## PF3D7_1107300, Polyadenylate-binding protein-interacting protein 1, putative, Plasmodium falciparum [Q8IIS9]

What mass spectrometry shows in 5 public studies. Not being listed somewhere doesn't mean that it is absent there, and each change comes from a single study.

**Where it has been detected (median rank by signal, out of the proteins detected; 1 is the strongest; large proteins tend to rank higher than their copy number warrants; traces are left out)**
- cultured cells (Plasmodium falciparum with Homo sapiens) [no. 300 of 2500 (1 study)]
- asexual blood stage (Plasmodium falciparum with Homo sapiens) [no. 540 of 5900 (1 study)]
- gametocytes [no. 490 of 4300 (1 study)]
- cultured cells [no. 640 of 3800 (2 studies, 400 to 880)]
- stage V gametocytes [no. 990 of 2300 (1 study)]

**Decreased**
- GD1 knockout vs wild type, day 5, in Plasmodium falciparum gametocytes in cultured human red blood cells: 1.6x (n=5)